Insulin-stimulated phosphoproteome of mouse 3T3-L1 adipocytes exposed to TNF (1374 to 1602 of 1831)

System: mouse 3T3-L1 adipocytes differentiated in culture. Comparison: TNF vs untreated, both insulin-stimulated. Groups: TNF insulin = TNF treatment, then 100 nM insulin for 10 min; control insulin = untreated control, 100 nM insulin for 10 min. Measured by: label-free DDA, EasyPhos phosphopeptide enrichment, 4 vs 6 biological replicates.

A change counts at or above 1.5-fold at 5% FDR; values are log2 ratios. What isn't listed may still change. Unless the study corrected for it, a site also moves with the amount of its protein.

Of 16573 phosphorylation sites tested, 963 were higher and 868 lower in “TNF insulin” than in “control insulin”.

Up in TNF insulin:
gene name,residue,accession,protein name,log2 fold change
Ubqln2,S25,Q9QZM0,Ubiquilin-2,+0.8
Bacc1,S96,Q9DCT6,BPTF-associated chromatin complex component 1,+0.8
Mink1,S746,Q9JM52,Misshapen-like kinase 1,+0.8
Ogfr,S473,Q99PG2,Opioid growth factor receptor,+0.8
Arhgef2,S646,Q60875,Rho guanine nucleotide exchange factor 2,+0.8
Tmpo,S157,Q61033,"Lamina-associated polypeptide 2, isoforms alpha/zeta",+0.8
Ostf1,S214,Q62422,Osteoclast-stimulating factor 1,+0.8
Vim,S29,P20152,Vimentin,+0.8
Nradd,S226,Q8CJ26,Death domain-containing membrane protein NRADD,+0.8
Ogfr,S563,Q99PG2,Opioid growth factor receptor,+0.8
Cavin1,S302,O54724,Caveolae-associated protein 1,+0.8
Fndc3b,S208,Q6NWW9,Fibronectin type III domain-containing protein 3B,+0.8
Gsn,T740,P13020,Gelsolin,+0.8
Ncor1,S1774,Q60974,Nuclear receptor corepressor 1,+0.8
Cdv3,S131,Q4VAA2,Protein CDV3,+0.8
Rab11fip5,S307,Q8R361,Rab11 family-interacting protein 5,+0.8
Tmpo,S67,Q61033,"Lamina-associated polypeptide 2, isoforms alpha/zeta",+0.8
Tgoln1,S230,Q62313,Trans-Golgi network integral membrane protein 1,+0.8
Pxn,T263,Q8VI36,Paxillin,+0.8
Washc2,T322,Q6PGL7,WASH complex subunit 2,+0.8
Ppp1r12a,S509,Q9DBR7,Protein phosphatase 1 regulatory subunit 12A,+0.8
Pcm1,S69,Q9R0L6,Pericentriolar material 1 protein,+0.8
Tp53bp1,S429,P70399,TP53-binding protein 1,+0.8
Zfp36l2,S416,P23949,mRNA decay activator protein ZFP36L2,+0.8
Amotl2,S599,Q8K371,Angiomotin-like protein 2,+0.8
Srsf2,S189,Q62093,Serine/arginine-rich splicing factor 2,+0.8
Optn,S218,Q8K3K8,Optineurin,+0.8
Arid5b,S1032,Q8BM75,AT-rich interactive domain-containing protein 5B,+0.8
Amotl2,S752,Q8K371,Angiomotin-like protein 2,+0.8
Sipa1l1,S1249,Q8C0T5,Signal-induced proliferation-associated 1-like protein 1,+0.8
Trim3,S437,Q9R1R2,Tripartite motif-containing protein 3,+0.8
Tbc1d10a,S407,P58802,TBC1 domain family member 10A,+0.8
Bcr,S122,Q6PAJ1,Breakpoint cluster region protein,+0.8
Zc3h18,S75,Q0P678,Zinc finger CCCH domain-containing protein 18,+0.8
Map4,S99,P27546,Microtubule-associated protein 4,+0.8
Zc3hav1,S350,Q3UPF5,Zinc finger CCCH-type antiviral protein 1,+0.8
Ahnak2,S455,Q3URZ6,AHNAK nucleoprotein 2,+0.8
Epb41l3,S96,Q9WV92,Band 4.1-like protein 3,+0.8
Tor1aip1,S151,Q921T2,Torsin-1A-interacting protein 1,+0.8
Srsf2,S187,Q62093,Serine/arginine-rich splicing factor 2,+0.8
Btf3,S199,Q64152,Transcription factor BTF3,+0.8
Tp53bp1,S533,P70399,TP53-binding protein 1,+0.8
Erbin,S849,Q80TH2,Erbin,+0.8
Tns3,S745,Q5SSZ5,Tensin-3,+0.8
Fip1l1,S566,Q9D824,Pre-mRNA 3'-end-processing factor FIP1,+0.8
Parva,S4 and/or S8,Q9EPC1,Alpha-parvin,+0.8
Bin1,S304,O08539,Myc box-dependent-interacting protein 1,+0.8
Chrac1,S122,Q9JKP8,Chromatin accessibility complex protein 1,+0.8
Sf3b2,T763,Q3UJB0,Splicing factor 3B subunit 2,+0.8
Mcrip1,S21,Q3UGS4,Mapk-regulated corepressor-interacting protein 1,+0.8
Cabin1,S1702,G3X8Q1,Calcineurin-binding protein cabin-1,+0.8
Gorab,S80,Q8BRM2,RAB6-interacting golgin,+0.8
Nudc,S139,O35685,Nuclear migration protein nudC,+0.8
Ahnak2,S346,Q3URZ6,AHNAK nucleoprotein 2,+0.8
Erc1,S17 and/or S21,Q99MI1,ELKS/Rab6-interacting/CAST family member 1,+0.8
Lima1,S467,Q9ERG0,LIM domain and actin-binding protein 1,+0.8
Ahnak2,S35,Q3URZ6,AHNAK nucleoprotein 2,+0.8
Zwint,S216,Q9CQU5,Outer kinetochore KNL1 complex subunit ZWINT,+0.8
Fbl,S130,P35550,rRNA 2'-O-methyltransferase fibrillarin,+0.8
Ociad1,S211,Q9CRD0,OCIA domain-containing protein 1,+0.8
Ccdc86,S18,Q9JJ89,Coiled-coil domain-containing protein 86,+0.8
Golim4,S540,Q8BXA1,Golgi integral membrane protein 4,+0.8
Tgoln1,S28,Q62313,Trans-Golgi network integral membrane protein 1,+0.8
Cttn,S405,Q60598,Src substrate cortactin,+0.8
Necap2,S181,Q9D1J1,Adaptin ear-binding coat-associated protein 2,+0.8
Svil,S50,Q8K4L3,Supervillin,+0.7
Svil,S761,Q8K4L3,Supervillin,+0.7
Prrc2b,S793,Q7TPM1,Protein PRRC2B,+0.7
Serbp1,S152,Q9CY58,SERPINE1 mRNA-binding protein 1,+0.7
Tnks1bp1,S602,P58871,182 kDa tankyrase-1-binding protein,+0.7
Map1a,T2064,Q9QYR6,Microtubule-associated protein 1A,+0.7
Bin1,S296,O08539,Myc box-dependent-interacting protein 1,+0.7
Tanc1,S1665,Q0VGY8,Protein TANC1,+0.7
Bicc1,S635,Q99MQ1,Protein bicaudal C homolog 1,+0.7
Pkp4,S336,Q68FH0,Plakophilin-4,+0.7
Marcks,T143,P26645,Myristoylated alanine-rich C-kinase substrate,+0.7
Immt,S387,Q8CAQ8,MICOS complex subunit Mic60,+0.7
Nfkb1,S940,P25799,Nuclear factor NF-kappa-B p105 subunit,+0.7
Bod1l,S2920,E9Q6J5,Biorientation of chromosomes in cell division protein 1-like 1,+0.7
Dclk1,S355,Q9JLM8,Serine/threonine-protein kinase DCLK1,+0.7
Pxn,S258,Q8VI36,Paxillin,+0.7
Slc4a7,S960,Q8BTY2,Sodium bicarbonate cotransporter 3,+0.7
Pinx1,S233,Q9CZX5,PIN2/TERF1-interacting telomerase inhibitor 1,+0.7
Dbnl,S277,Q62418,Drebrin-like protein,+0.7
Ppp1r11,S82,Q8K1L5,E3 ubiquitin-protein ligase PPP1R11,+0.7
Atp2b1,S1177,G5E829,Plasma membrane calcium-transporting ATPase 1,+0.7
Bclaf1,T305,Q8K019,Bcl-2-associated transcription factor 1,+0.7
Tjp2,S395,Q9Z0U1,Tight junction protein 2,+0.7
Tut7,S705,Q5BLK4,Terminal uridylyltransferase 7,+0.7
Vti1b,S145,O88384,Vesicle transport through interaction with t-SNAREs homolog 1B,+0.7
Sh3kbp1,S555,Q8R550,SH3 domain-containing kinase-binding protein 1,+0.7
Col16a1,S260,Q8BLX7,Collagen alpha-1(XVI) chain,+0.7
Tomm22,S15,Q9CPQ3,Mitochondrial import receptor subunit TOM22 homolog,+0.7
Rai14,S318,Q9EP71,Ankycorbin,+0.7
Akt1s1,T247,Q9D1F4,Proline-rich AKT1 substrate 1,+0.7
Cep350,S2221,E9Q309,Centrosome-associated protein 350,+0.7
Erbin,S1276,Q80TH2,Erbin,+0.7
Plekhg2,S1277,Q6KAU7,Pleckstrin homology domain-containing family G member 2,+0.7
Egfr,S1166,Q01279,Epidermal growth factor receptor,+0.7
Srsf7,S212,Q8BL97,Serine/arginine-rich splicing factor 7,+0.7
Pcm1,S110,Q9R0L6,Pericentriolar material 1 protein,+0.7
Crybg1,S881,A0A0G2JG52,Crystallin beta-gamma domain containing 1,+0.7
Selenon,S13,D3Z2R5,Selenoprotein N,+0.7
Smoc1,S310,Q8BLY1,SPARC-related modular calcium-binding protein 1,+0.7
Map1a,S999,Q9QYR6,Microtubule-associated protein 1A,+0.7
Stx12,S142,Q9ER00,Syntaxin-12,+0.7
Vim,S412,P20152,Vimentin,+0.7
C3,S671,P01027,Complement C3,+0.7
Prrc2b,S621,Q7TPM1,Protein PRRC2B,+0.7
Raph1,S1027,F2Z3U3,Ras association (RalGDS/AF-6) and pleckstrin homology domains 1,+0.7
Bltp3b,S414,A2RSJ4,Bridge-like lipid transfer protein family member 3B,+0.7
Cd2ap,S458,Q9JLQ0,CD2-associated protein,+0.7
Tnks1bp1,S178,P58871,182 kDa tankyrase-1-binding protein,+0.7
Klf13,S163,Q9JJZ6,Krueppel-like factor 13,+0.7

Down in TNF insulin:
gene name,site,accession,name,log2 fold change
Abca2,S1327 and/or S1331,P41234,ATP-binding cassette sub-family A member 2,-0.7
Caskin2,S719 and/or S724,Q8VHK1,Caskin-2,-0.7
Akap1,S428,O08715,"A-kinase anchor protein 1, mitochondrial",-0.7
Kdm6a,S769,O70546,Lysine-specific demethylase 6A,-0.7
Eif4ebp1,S100,Q60876,Eukaryotic translation initiation factor 4E-binding protein 1,-0.7
Srrm2,S1628,Q8BTI8,Serine/arginine repetitive matrix protein 2,-0.7
Wbp11,S600,Q923D5,WW domain-binding protein 11,-0.7
Phka2,S1015,Q8BWJ3,"Phosphorylase b kinase regulatory subunit alpha, liver isoform",-0.7
Cobll1,S521,Q3UMF0,Cordon-bleu protein-like 1,-0.7
Dennd4a,S1152,E9Q8V6,DENN domain containing 4A,-0.7
Rhbdf2,S293,Q80WQ6,Inactive rhomboid protein 2,-0.7
Ncor2,S67,Q9WU42,Nuclear receptor corepressor 2,-0.7
Elac2,S797,Q80Y81,Zinc phosphodiesterase ELAC protein 2,-0.7
Prp4k,S240 and/or S242,Q61136,Serine/threonine-protein kinase PRP4 homolog,-0.7
Ptbp3,S27,Q8BHD7,Polypyrimidine tract-binding protein 3,-0.7
Akap11,S434,E9Q774,,-0.7
Pdpk1,S244,Q9Z2A0,3-phosphoinositide-dependent protein kinase 1,-0.7
Pbrm1,S39,Q8BSQ9,Protein polybromo-1,-0.7
Plcg1,S1248,Q62077,"1-phosphatidylinositol 4,5-bisphosphate phosphodiesterase gamma-1",-0.7
Aldoa,S46,P05064,Fructose-bisphosphate aldolase A,-0.7
Cobll1,S770,Q3UMF0,Cordon-bleu protein-like 1,-0.7
Hycc1,S453,Q6P9N1,Hyccin,-0.7
Rreb1,S175,Q3UH06,Ras-responsive element-binding protein 1,-0.7
Jmjd1c,S520,Q69ZK6,Probable JmjC domain-containing histone demethylation protein 2C,-0.7
Mef2d,S231,Q63943,Myocyte-specific enhancer factor 2D,-0.7
Tasor,S339,Q69ZR9,Protein TASOR,-0.7
Taldo1,S205,Q93092,Transaldolase,-0.7
Hnrnpul2,S186,Q00PI9,Heterogeneous nuclear ribonucleoprotein U-like protein 2,-0.7
Gphn,S188,Q8BUV3,Gephyrin,-0.7
Scfd1,S300,Q8BRF7,Sec1 family domain-containing protein 1,-0.7
Rtkn,S106,Q8C6B2,Rhotekin,-0.7
Zfp619,S313,G3X9T2,Zinc finger protein 619,-0.7
Slc25a1,S157,Q8JZU2,"Tricarboxylate transport protein, mitochondrial",-0.7
Gpat3,S68,Q8C0N2,Glycerol-3-phosphate acyltransferase 3,-0.7
Trip11,S635,E9Q512,Thyroid hormone receptor interactor 11,-0.7
Kmt2c,S4292 and/or S4296,Q8BRH4,Histone-lysine N-methyltransferase 2C,-0.7
Rps6ka3,T365,P18654,Ribosomal protein S6 kinase alpha-3,-0.7
Abca2,T2411,P41234,ATP-binding cassette sub-family A member 2,-0.7
Hnrnpul2,S653,Q00PI9,Heterogeneous nuclear ribonucleoprotein U-like protein 2,-0.7
Gapdh,S208,P16858,Glyceraldehyde-3-phosphate dehydrogenase,-0.7
Irs1,S887,P35569,Insulin receptor substrate 1,-0.7
Srrm2,S1984 and/or T1986,Q8BTI8,Serine/arginine repetitive matrix protein 2,-0.7
Plekhf2,S226,Q91WB4,Pleckstrin homology domain-containing family F member 2,-0.7
Sh3pxd2a,S546,O89032,SH3 and PX domain-containing protein 2A,-0.7
Sin3a,S431,Q60520,Paired amphipathic helix protein Sin3a,-0.7
Gphn,S194,Q8BUV3,Gephyrin,-0.7
Asns,S218,Q61024,Asparagine synthetase [glutamine-hydrolyzing],-0.7
Myo5a,S1650,Q99104,Unconventional myosin-Va,-0.7
Kdm4b,S510,Q91VY5,Lysine-specific demethylase 4B,-0.7
Sh3pxd2a,S1029,O89032,SH3 and PX domain-containing protein 2A,-0.7
Tmem94,S444 and/or S445,Q7TSH8,Transmembrane protein 94,-0.7
Srrm1,T834,Q52KI8,Serine/arginine repetitive matrix protein 1,-0.7
Srrm2,S531 and/or S533,Q8BTI8,Serine/arginine repetitive matrix protein 2,-0.7
Dyrk1a,Y321,Q61214,Dual specificity tyrosine-phosphorylation-regulated kinase 1A,-0.7
Gramd2b,T59,Q6PEM6,GRAM domain-containing protein 2B,-0.7
Srrm1,T913 and/or S915,Q52KI8,Serine/arginine repetitive matrix protein 1,-0.7
Prp4k,S292 and/or S294,Q61136,Serine/threonine-protein kinase PRP4 homolog,-0.7
Srpk1,S309,O70551,SRSF protein kinase 1,-0.7
Vps13d,S2435,B1ART2,Vacuolar protein sorting 13D,-0.7
Srrm2,S1631,Q8BTI8,Serine/arginine repetitive matrix protein 2,-0.7
Srrm2,S248,Q8BTI8,Serine/arginine repetitive matrix protein 2,-0.7
Raf1,S621,Q99N57,RAF proto-oncogene serine/threonine-protein kinase,-0.7
Ankle2,S820,Q6P1H6,Ankyrin repeat and LEM domain-containing protein 2,-0.7
Matr3,S195,Q8K310,Matrin-3,-0.7
Letmd1,S192,Q924L1,LETM1 domain-containing protein 1,-0.7
Srrm1,S220,Q52KI8,Serine/arginine repetitive matrix protein 1,-0.7
FAM120A,S382,Q6A0A9,Constitutive coactivator of PPAR-gamma-like protein 1,-0.7
Srrm2,S1996 and/or S1998,Q8BTI8,Serine/arginine repetitive matrix protein 2,-0.7
Rbm15,T668 and/or S670 and/or S674,Q0VBL3,RNA-binding protein 15,-0.7
Usp10,S223,P52479,Ubiquitin carboxyl-terminal hydrolase 10,-0.7
Tns1,S1363,E9Q0S6,Tensin-1,-0.7
Srrm2,S1438,Q8BTI8,Serine/arginine repetitive matrix protein 2,-0.7
Purg,S159,Q8R4E6,Purine-rich element-binding protein gamma,-0.7
Rxra,S22,P28700,Retinoic acid receptor RXR-alpha,-0.7
Slc4a4,S257,O88343,Electrogenic sodium bicarbonate cotransporter 1,-0.7
Acsl1,S621,P41216,Long-chain-fatty-acid--CoA ligase 1,-0.7
Hadhb,S412,Q99JY0,"Trifunctional enzyme subunit beta, mitochondrial",-0.7
Morc2a,S737 and/or S741,Q69ZX6,ATPase MORC2A,-0.7
Ints1,S1320,Q6P4S8,Integrator complex subunit 1,-0.7
Bckdha,S336,P50136,"2-oxoisovalerate dehydrogenase subunit alpha, mitochondrial",-0.7
Ints1,S1329,Q6P4S8,Integrator complex subunit 1,-0.7
Tra2a,S237,Q6PFR5,Transformer-2 protein homolog alpha,-0.7
Bcl2l13,S35,P59017,Bcl-2-like protein 13,-0.7
Ablim1,S496,Q8K4G5,Actin-binding LIM protein 1,-0.7
Nfia,T390,Q02780,Nuclear factor 1 A-type,-0.7
Irs1,S612,P35569,Insulin receptor substrate 1,-0.7
Smarca2,S166,Q6DIC0,SWI/SNF-related matrix-associated actin-dependent regulator of chromatin subfamily A member 2,-0.7
Tns1,S792,E9Q0S6,Tensin-1,-0.7
Sos1,S1215,Q62245,Son of sevenless homolog 1,-0.7
Arhgef1,S905,Q61210,Rho guanine nucleotide exchange factor 1,-0.7
Ppip5k1,S959,A2ARP1,Inositol hexakisphosphate and diphosphoinositol-pentakisphosphate kinase 1,-0.7
Pdzd2,S2404,E9Q1M1,PDZ domain-containing protein 2,-0.6
Cdk13,S316,Q69ZA1,Cyclin-dependent kinase 13,-0.6
Septin6,S416,Q9R1T4,Septin-6,-0.6
Itsn1,S971,Q9Z0R4,Intersectin-1,-0.6
Xrn2,S448,Q9DBR1,5'-3' exoribonuclease 2,-0.6
Fam117a,S29,Q7TNF9,Protein FAM117A,-0.6
Srrm1,S672,Q52KI8,Serine/arginine repetitive matrix protein 1,-0.6
Pi4ka,S260,E9Q3L2,Phosphatidylinositol 4-kinase alpha,-0.6
Cdk13,S318,Q69ZA1,Cyclin-dependent kinase 13,-0.6
Atp13a1,S896,Q9EPE9,Endoplasmic reticulum transmembrane helix translocase,-0.6
Sorbs1,S299,Q62417,Sorbin and SH3 domain-containing protein 1,-0.6
Pabir1,S140,Q9DB52,P2R1A-PPP2R2A-interacting phosphatase regulator 1,-0.6
Pabir1,S144,Q9DB52,P2R1A-PPP2R2A-interacting phosphatase regulator 1,-0.6
Prp4k,S431,Q61136,Serine/threonine-protein kinase PRP4 homolog,-0.6
C2cd5,S260,Q7TPS5,C2 domain-containing protein 5,-0.6
Abhd15,S425,Q5F2F2,Protein ABHD15,-0.6
Nup188,S1719,Q6ZQH8,Nucleoporin NUP188,-0.6
Zc3h13,Y373,E9Q784,Zinc finger CCCH domain-containing protein 13,-0.6
Sec16a,S2053,E9QAT4,Protein transport protein Sec16A,-0.6
Pfkfb3,S490,A7UAK5,"6-phosphofructo-2-kinase/fructose-2, 6-biphosphatase 3 splice variant 2",-0.6
Myh10,S1956,Q61879,Myosin-10,-0.6
Cs,S226,Q9CZU6,"Citrate synthase, mitochondrial",-0.6
Zbtb20,S432,Q8K0L9,Zinc finger and BTB domain-containing protein 20,-0.6
Dab2ip,S702,Q3UHC7,Disabled homolog 2-interacting protein,-0.6